## Serine acetyltransferase (cysE) in Escherichia coli

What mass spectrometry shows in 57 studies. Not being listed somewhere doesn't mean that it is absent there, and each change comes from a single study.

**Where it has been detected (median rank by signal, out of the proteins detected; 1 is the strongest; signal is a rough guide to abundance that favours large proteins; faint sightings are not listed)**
cultured cells (Escherichia coli with Piromyces finnis)	rank 600 of 1600 (1 study)
cultured cells	rank 790 of 1800 (49 studies, middle half 660 to 900)
cultured cells (Escherichia coli with Escherichia phage hildybeyeler)	rank 950 of 2400 (1 study)
biofilm	rank 890 of 2100 (2 studies, 780 to 1000)
cultured cells (Escherichia coli with Escherichia virus T7)	rank 1200 of 2700 (1 study)

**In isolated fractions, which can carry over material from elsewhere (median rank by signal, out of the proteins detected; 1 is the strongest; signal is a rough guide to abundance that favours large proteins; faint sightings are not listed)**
cultured cells, soluble high molecular weight fraction	rank 330 of 1800 (1 study)
cultured cells, soluble fraction	rank 590 of 2100 (1 study)

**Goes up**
90 min outgrowth vs stationary phase (0 min) [Escherichia coli K-12 cells growing in LB]: 1.9x (n=2)
sdsR deletion vs wild type [Escherichia coli K-12 MG1655 cells grown in Gutnick minimal medium and nitrogen-starved for 24 h]: 1.4x (n=3)
tusA deletion vs wild type [Escherichia coli BW25113 cells grown anaerobically in LB with nitrate]: 1.5x (n=3)

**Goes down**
editing-deficient IleRS vs wild-type IleRS, both with clpB deletion and valine added [Escherichia coli K-12 cells]: 1.6x (n=4)
periplasmic hGH production (OmpA signal peptide) vs empty vector [Escherichia coli W3110 Δrha cells carrying a rhamnose-inducible expression vector, grown in LB]: 2x (n=3)
fur deletion vs wild type, anaerobic growth [uropathogenic Escherichia coli CFT073 cells grown in MOPS glucose minimal medium]: 1.6x (n=3)
fur deletion vs wild type, anaerobic growth [Escherichia coli K-12 MG1655 cells grown in MOPS glucose minimal medium]: 2.1x (n=3)
fur deletion vs wild type, aerobic growth [Escherichia coli K-12 MG1655 cells grown in MOPS glucose minimal medium]: 2.6x (n=3)

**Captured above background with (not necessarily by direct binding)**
phosphohistidine analog probe pull-down vs methyl control probe pull-down [photoaffinity probe streptavidin pull-downs from Escherichia coli K-12 lysate]: 67x (n=3)